== Small molecules identified in raw lamb chop (Ovis aries) ==

Raw lamb chop was frozen, extracted with ethanol and profiled by reverse-phase liquid chromatography with tandem mass spectrometry in positive ion mode as part of a food metabolomics survey. Compounds were named by matching fragment spectra to reference libraries, so most metabolites are not covered.

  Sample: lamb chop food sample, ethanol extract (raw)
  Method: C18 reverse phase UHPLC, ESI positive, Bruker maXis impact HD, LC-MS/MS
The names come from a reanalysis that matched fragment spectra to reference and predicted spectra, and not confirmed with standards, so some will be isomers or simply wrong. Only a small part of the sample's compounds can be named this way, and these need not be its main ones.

  Anserine
  Carnosine
  Glycerophosphocholine
  Glycocholic acid
  Glycodeoxycholic acid
  N6-Succinyladenosine
  Phenylalanine
  Tryptophan

Anserine and carnosine are histidine-containing dipeptides that are abundant in skeletal muscle, where they act as pH buffers. The glycine-conjugated bile acids were probably carried in blood or lymph in the tissue. Glycerophosphocholine is a phospholipid breakdown product.